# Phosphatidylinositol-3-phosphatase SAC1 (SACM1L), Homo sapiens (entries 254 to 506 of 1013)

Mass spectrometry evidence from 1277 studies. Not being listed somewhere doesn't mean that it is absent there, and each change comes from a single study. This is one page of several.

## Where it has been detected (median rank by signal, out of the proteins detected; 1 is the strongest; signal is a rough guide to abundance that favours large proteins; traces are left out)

DKFZ-BT66 cells  no. 1300 of 5700 (1 study)
hepatocytes  no. 1000 of 3500 (7 studies, 540 to 2000)
decidua  no. 740 of 1900 (1 study)
activated CD4+ T cells  no. 990 of 3400 (1 study)
1BR3-hTERT cells  no. 1500 of 7400 (1 study)
iPSC-derived macrophages  no. 1100 of 4500 (4 studies, 830 to 1400)
NCI-H292 cells  no. 770 of 2000 (1 study)
KM12 cells  no. 1300 of 5500 (2 studies, 1200 to 1300)
kidney  no. 1100 of 3900 (5 studies, 960 to 1700)
thyroid gland  no. 1100 of 4100 (2 studies, 1000 to 1200)
T24 cells  no. 1300 of 5700 (3 studies, 1200 to 1700)
iPS cells  no. 1000 of 3400 (5 studies, 790 to 1800)
MM6 cells  no. 1300 of 5900 (1 study)
brain  no. 1200 of 4700 (5 studies, 940 to 1400)
iPSC-derived cardiomyocytes  no. 1300 of 6000 (7 studies, 920 to 2100)
HT-29 cells  no. 1500 of 7500 (5 studies, 280 to 2600)
subcutaneous adipose tissue  no. 1100 of 3900 (3 studies, 820 to 1700)
Calu-3 cells (Homo sapiens with Severe acute respiratory syndrome coronavirus 2)  no. 1500 of 7400 (4 studies, 1200 to 1800)
muscle-tendon tissue  no. 950 of 3000 (1 study)
naive T cells  no. 1300 of 5400 (1 study)
VM-Cub-1 cells  no. 850 of 2400 (1 study)
MOLT-16 cells  no. 1000 of 3400 (1 study)
SUP-T1 cells  no. 900 of 2700 (2 studies, 680 to 1100)
blood outgrowth endothelial cells  no. 1600 of 8300 (1 study)
RPMI-8226 cells  no. 1400 of 6200 (2 studies, 1300 to 1500)
OV81.2 cells  no. 1500 of 7200 (1 study)
tumor pericytes  no. 1300 of 5600 (1 study)
bone marrow stromal cells  no. 930 of 2800 (2 studies, 890 to 960)
liver  no. 1200 of 4700 (19 studies, middle half 1000 to 1500)
LM2 cells  no. 1500 of 7400 (1 study)
enteroids  no. 1400 of 6300 (1 study)
MDA-MB-468 cells  no. 1300 of 5600 (5 studies, 620 to 1700)
Huh7 cells  no. 1500 of 7200 (11 studies, middle half 720 to 2000)
HBLAK cells  no. 860 of 2400 (1 study)
SK-N-BE(2) cells  no. 1400 of 6600 (2 studies, 1400 to 1500)
MKL-1 cells (Homo sapiens with Merkel cell polyomavirus)  no. 1100 of 3900 (1 study)
OCI-AML5 cells  no. 1400 of 5900 (1 study)
EOL-1 cells  no. 1400 of 5900 (1 study)
dermal fibroblasts  no. 1300 of 5700 (9 studies, middle half 940 to 1600)
olfactory neuroepithelial cells  no. 960 of 2900 (1 study)
NCI-H23 cells  no. 1300 of 5400 (2 studies, 1200 to 1400)
adrenal gland  no. 1400 of 6300 (3 studies, 830 to 1400)
white matter  no. 980 of 3100 (4 studies, 690 to 2000)
differentiated neural progenitor cells  no. 1400 of 5900 (1 study)
thoracic aorta  no. 1500 of 6800 (1 study)
trophectoderm stem cells  no. 970 of 3000 (1 study)
CCRF-CEM cells  no. 1100 of 3600 (1 study)
pelvis  no. 1300 of 5400 (1 study)
SK-N-BE(2) cells (Homo sapiens with Human alphaherpesvirus 3)  no. 1300 of 5600 (1 study)
mature monocyte-derived dendritic cells (Homo sapiens with human herpesvirus 2)  no. 1100 of 3800 (1 study)
iPSC-derived neurons  no. 1500 of 6800 (6 studies, 820 to 4900)
LOUCY cells  no. 1100 of 3600 (1 study)
liver endothelial cells  no. 1600 of 8400 (1 study)
low-grade serous ovarian carcinoma cell lines  no. 1300 of 5500 (1 study)
choroid plexus organoids  no. 1400 of 6300 (1 study)
dermal microvascular endothelial cells  no. 1500 of 6700 (2 studies, 1200 to 1700)
NT2 cells  no. 1400 of 6100 (2 studies)
NBL-S cells  no. 1100 of 3900 (1 study)
K562 cells  no. 1400 of 6200 (20 studies, middle half 870 to 1800)
MCF10A cells  no. 1400 of 6000 (8 studies, middle half 1000 to 1700)
renal proximal tubular epithelial cells (Homo sapiens with BK polyomavirus)  no. 1600 of 7500 (1 study)
C-28/I2 cells  no. 1100 of 3800 (1 study)
cortical organoids  no. 1300 of 4900 (4 studies, 680 to 2200)
pericytes (Homo sapiens with Human immunodeficiency virus 1 with Severe acute respiratory syndrome coronavirus 2)  no. 1500 of 6500 (1 study)
renal proximal tubular epithelial cells  no. 1600 of 7500 (1 study)
SIG-M5 cells  no. 1400 of 5800 (1 study)
IMR-90 cells  no. 1600 of 7500 (1 study)
Panc-1 cells  no. 1500 of 6600 (5 studies, 1200 to 2600)
CD34+ hematopoietic stem/progenitor cells  no. 1500 of 7000 (1 study)
HEL92.1.7 cells  no. 1400 of 5800 (1 study)
OVCAR-8 cells  no. 1400 of 6000 (3 studies, 1400 to 2000)
HaCaT cells  no. 1700 of 8400 (3 studies, 1300 to 2200)
HD-MB03 cells  no. 1200 of 4300 (2 studies, 920 to 1500)
A549 cells (Homo sapiens with Human adenovirus C serotype 5)  no. 1400 of 5600 (1 study)
KBM-7 cells  no. 1600 of 7500 (1 study)
hepatocyte-like cells  no. 1100 of 3300 (1 study)
brain endothelial cells  no. 1700 of 8500 (1 study)
astrocytes  no. 1300 of 4800 (2 studies, 750 to 1800)
HFFF-TERT fibroblasts (Homo sapiens with Vaccinia virus)  no. 1500 of 6900 (2 studies, 1300 to 1800)
epithelium overlying fibroblastic foci  no. 930 of 2500 (1 study)
SH-SY5Y cells  no. 1600 of 7300 (14 studies, middle half 1300 to 1800)
heart left ventricle  no. 1400 of 5500 (3 studies, 1300 to 1900)
92-1 cells  no. 1000 of 2900 (1 study)
HFFF-TERT fibroblasts  no. 1600 of 6900 (2 studies, 1200 to 1900)
cerebral cortex  no. 1400 of 5500 (5 studies, 800 to 1900)
primary hepatocytes  no. 1400 of 5400 (2 studies)
olfactory mucosa  no. 1100 of 3300 (1 study)
RH36 cells  no. 1200 of 4300 (1 study)
AC16 cells  no. 1500 of 6500 (2 studies, 1400 to 1600)
pluripotent stem cells  no. 1400 of 5600 (1 study)
MOLM-13 cells  no. 1300 of 4800 (4 studies, 1100 to 1600)
MAST109 cells  no. 1800 of 8700 (1 study)
LUHMES cells  no. 1300 of 4700 (2 studies, 1200 to 1400)
WI-38 cells  no. 960 of 2500 (1 study)
H441 cells  no. 1700 of 7600 (3 studies, 1300 to 3200)
lung  no. 1200 of 4000 (8 studies, middle half 1100 to 1300)
NCI-H838 cells  no. 1100 of 3100 (1 study)
HEK293 Flp-In cells  no. 1800 of 8400 (1 study)
HLE-B3 cells  no. 1300 of 4600 (1 study)
cardiac endothelial cells  no. 1800 of 8400 (1 study)
prostate cancer organoids  no. 1600 of 7100 (1 study)
Expi293F cells  no. 1100 of 3400 (1 study)
medulloblastoma  no. 1700 of 7700 (2 studies, 1500 to 1900)
thymus  no. 1100 of 3100 (1 study)
cultured adipocytes  no. 1500 of 6000 (1 study)
gingival fibroblasts (Homo sapiens with Human alphaherpesvirus 1)  no. 1400 of 5200 (1 study)
memory T cells  no. 1500 of 5500 (1 study)
blastocyst  no. 1500 of 5800 (1 study)
lentoid bodies  no. 1800 of 8700 (1 study)
colon  no. 1300 of 4300 (8 studies, middle half 1000 to 1600)
CD3+ T cells  no. 1100 of 3100 (1 study)
RKO cells  no. 1500 of 5600 (8 studies, middle half 1400 to 1600)
HFE145 cells  no. 960 of 2400 (1 study)
HEK293 cells  no. 1500 of 6000 (45 studies, middle half 1300 to 1800)
differentiated neurons  no. 1100 of 3200 (1 study)
HPNE cells  no. 1400 of 4900 (1 study)
aortic endothelial cells  no. 1600 of 6100 (2 studies, 1300 to 1800)
oral squamous cell carcinoma  no. 1300 of 4600 (1 study)
monocyte-derived mature dendritic cells (Homo sapiens with Human alphaherpesvirus 2)  no. 1200 of 3900 (1 study)
22Rv1 cells  no. 1400 of 5100 (8 studies, middle half 1100 to 1600)
ovarian tumor  no. 1700 of 7300 (3 studies, 1600 to 1800)
myoblasts (Homo sapiens with Zika virus)  no. 1100 of 3300 (1 study)
melanoma  no. 1700 of 7300 (3 studies, 930 to 3100)
mature scar  no. 750 of 1400 (1 study)
MDA-MB-231 cells  no. 1400 of 4600 (34 studies, middle half 910 to 1900)
skin tumor  no. 1600 of 6500 (1 study)
iPSC-derived astrocytes  no. 1700 of 6800 (4 studies, 800 to 2400)
sonicate fluid  no. 1100 of 2700 (1 study)
neuroepithelial stem cells  no. 1100 of 3200 (1 study)
OCI-AML3 cells  no. 1300 of 4300 (3 studies, 740 to 1800)
monocyte-derived mature dendritic cells  no. 1300 of 3900 (1 study)
CHME3 cells  no. 1200 of 3800 (1 study)
Tig120 fibroblasts  no. 1200 of 3500 (1 study)
Capan-2 cells  no. 1400 of 4900 (1 study)
appendix  no. 910 of 2000 (1 study)
low-grade serous ovarian cancer cells  no. 1200 of 3400 (1 study)
gastric cancer cell lines  no. 1800 of 7500 (1 study)
KG-1a cells  no. 1600 of 6000 (1 study)
kidney endothelial cells  no. 1900 of 8500 (1 study)
HepG2 cells  no. 1600 of 6000 (20 studies, middle half 1200 to 1800)
SEM cells  no. 1800 of 8100 (1 study)
colon mucosa  no. 1300 of 4200 (3 studies, 1200 to 1700)
parietal cortex  no. 1200 of 3700 (1 study)
liver metastasis  no. 1700 of 7000 (1 study)
mature monocyte-derived dendritic cells  no. 1300 of 3800 (1 study)
A2780 cells  no. 1800 of 7300 (3 studies, 1200 to 2300)
aortic valve  no. 1300 of 3800 (1 study)
leukocytes  no. 610 of 880 (1 study)
MCF7-TR cells  no. 1200 of 3100 (1 study)
glioblastoma cells  no. 1500 of 5000 (6 studies, 870 to 2300)
umbilical cord blood  no. 960 of 2200 (1 study)
skeletal muscle myotubes  no. 1200 of 3400 (2 studies, 1100 to 1300)
bronchoalveolar lavage fluid  no. 1400 of 4600 (1 study)
CA1 region of hippocampus  no. 1500 of 5300 (1 study)
PEER cells  no. 1200 of 3400 (1 study)
SUM159PT cells  no. 1600 of 5600 (5 studies, 670 to 2500)
testis  no. 1300 of 3900 (2 studies, 1200 to 1400)
hTERT RPE-1 cells  no. 1800 of 7100 (3 studies, 960 to 3600)
colorectal cancer organoids  no. 1700 of 6200 (3 studies, 880 to 1700)
OVSAHO cells  no. 1500 of 5000 (1 study)
LX-2 cells  no. 1800 of 7300 (2 studies, 1200 to 2400)
HPAC cells  no. 1600 of 6100 (1 study)
SW480 cells  no. 1700 of 6700 (8 studies, middle half 1500 to 1900)
NCI-H1975 cells  no. 1600 of 5500 (2 studies, 1300 to 1800)
HEK293A cells  no. 1400 of 4400 (1 study)
lung endothelial cells  no. 2000 of 8500 (1 study)
cerebellum  no. 1300 of 3700 (5 studies, 660 to 1700)
mesenchymal stem cells  no. 1500 of 4800 (4 studies, 960 to 4300)
NLF cells  no. 1300 of 3600 (1 study)
451Lu cells  no. 1300 of 4000 (1 study)
pericytes (Homo sapiens with Severe acute respiratory syndrome coronavirus 2)  no. 1700 of 6500 (1 study)
JeKo-1 cells  no. 1600 of 5500 (1 study)
substantia nigra  no. 1500 of 5000 (2 studies, 940 to 2100)
iPSC-derived dopaminergic neurons  no. 2000 of 8800 (1 study)
skin fibroblasts  no. 1400 of 4300 (8 studies, middle half 1200 to 2100)
iPSC-derived midbrain dopaminergic neurons  no. 1800 of 6800 (2 studies, 1500 to 2000)
brainstem  no. 1400 of 4000 (1 study)
NCI-H1568 cells  no. 1800 of 7200 (1 study)
myoblasts  no. 1100 of 2700 (2 studies, 990 to 1200)
H4 cells  no. 1500 of 5100 (1 study)
left atrium  no. 1600 of 5300 (1 study)
iPSC-derived cortical neurons  no. 1600 of 5500 (2 studies, 1100 to 2100)
GSC456 glioblastoma stem cells  no. 1800 of 7000 (1 study)
SF188 cells  no. 1100 of 2800 (1 study)
induced neurons  no. 1800 of 6700 (4 studies, 650 to 2200)
HFF-1 cells  no. 1500 of 4700 (4 studies, 820 to 2000)
sputum  no. 1100 of 2600 (1 study)
jejunal mucosa  no. 1700 of 6400 (1 study)
HEK293T cells  no. 1600 of 5300 (43 studies, middle half 1000 to 1900)
3D bone model  no. 1300 of 3300 (1 study)
neural progenitor cells  no. 1800 of 7300 (3 studies, 1700 to 1900)
skull  no. 1400 of 4200 (2 studies, 980 to 1800)
stem cell-derived cardiomyocyte aggregates  no. 1400 of 4000 (1 study)
MM.1S cells  no. 1600 of 5600 (8 studies, middle half 1500 to 2200)
CD8+ T cells  no. 1100 of 2600 (3 studies, 850 to 1300)
HPAF-II cells  no. 1500 of 4900 (1 study)
IMR-32 cells  no. 1200 of 3200 (1 study)
NCI-H929 cells  no. 2000 of 8500 (1 study)
RPE1 cells  no. 1600 of 5100 (2 studies, 890 to 2200)
A375 cells  no. 1700 of 6000 (13 studies, middle half 1300 to 1900)
iPSC-derived astrocytes (Homo sapiens with JC polyomavirus)  no. 1900 of 7600 (1 study)
SW1990 cells  no. 1800 of 7000 (1 study)
HaCaT cells (Homo sapiens with Human alphaherpesvirus 1)  no. 1700 of 5800 (1 study)
HUVEC  no. 1800 of 6500 (5 studies, 1300 to 1900)
A1847 cells  no. 1500 of 4400 (1 study)
endothelial cells  no. 1500 of 4300 (1 study)
honeycomb cyst airway  no. 1300 of 3500 (1 study)
HCC1937 cells  no. 1400 of 4100 (1 study)
foreskin fibroblasts  no. 1600 of 5100 (2 studies, 1300 to 1900)
LM3 cells  no. 1600 of 5300 (1 study)
H4 neuroglioma cells  no. 1300 of 3500 (1 study)
neural stem cells  no. 2000 of 8400 (2 studies, 1900 to 2200)
amnion  no. 1000 of 2100 (1 study)
epidermis  no. 1100 of 2300 (3 studies, 920 to 1300)
P12-ICHIKAWA cells  no. 1300 of 3300 (1 study)
SW1710 cells  no. 1100 of 2500 (1 study)
Merkel cell carcinoma xenograft tumor (Homo sapiens with Mus musculus)  no. 2300 of 11000 (1 study)
mammary xenograft tumor (Homo sapiens with Mus musculus)  no. 2000 of 8100 (1 study)
Caco-2 cells (Homo sapiens with Severe acute respiratory syndrome coronavirus 2)  no. 1600 of 5100 (4 studies, 760 to 2800)
U251 cells  no. 1700 of 5400 (3 studies, 1500 to 2300)
epidermal keratinocytes  no. 1300 of 3400 (2 studies, 970 to 1600)
HT-1080 cells  no. 1600 of 5000 (5 studies, 1000 to 2100)
pancreatic tumor  no. 1600 of 5100 (4 studies, 1300 to 2500)
UM-UC-3 cells  no. 1400 of 4100 (2 studies, 1100 to 1800)
breast  no. 1700 of 5900 (3 studies, 1300 to 1800)
metastatic tumor  no. 1000 of 2100 (1 study)
OKF6/TERT1 cells  no. 1500 of 4100 (1 study)
pancreatic stroma  no. 1000 of 2000 (1 study)
cerebral organoids  no. 1800 of 6100 (7 studies, 890 to 2800)
KM12C cells  no. 1900 of 6800 (1 study)
KM12SM cells  no. 1900 of 6700 (1 study)
duodenum  no. 780 of 1200 (1 study)
pancreatic duct-like organoids  no. 1600 of 5200 (2 studies, 1400 to 1900)
lymphoma cell lines  no. 2200 of 9100 (1 study)
Burkitt lymphoma tumor  no. 1600 of 4900 (1 study)
mobilized peripheral blood CD34+ cells  no. 2100 of 8300 (1 study)
colorectal tumor  no. 1600 of 5100 (4 studies, 1300 to 2100)
PNT1A cells  no. 1700 of 5300 (1 study)
RS4;11 cells  no. 1700 of 5800 (1 study)
BJ-5ta cells  no. 1800 of 6400 (1 study)
BEAS-2B cells  no. 1700 of 5200 (2 studies, 1500 to 1800)
medulla oblongata  no. 1200 of 2900 (1 study)
olfactory bulb  no. 1300 of 3300 (1 study)
meninges  no. 1200 of 2800 (2 studies, 1100 to 1300)
monocyte-derived dendritic cells  no. 1100 of 2100 (1 study)
Ramos cells  no. 1500 of 4500 (5 studies, 1100 to 2000)
bone marrow leukemic blasts  no. 1100 of 2200 (1 study)
amniotic fluid cells  no. 1200 of 2700 (1 study)
BxPC-3 cells  no. 1300 of 3400 (2 studies, 1300 to 1400)
WaGa cells (Homo sapiens with Merkel cell polyomavirus)  no. 1500 of 4200 (1 study)
1321N1 cells  no. 2400 of 11000 (1 study)
HMy2.C1R cells  no. 2000 of 7700 (1 study)
skin organoid epidermis  no. 2000 of 7100 (1 study)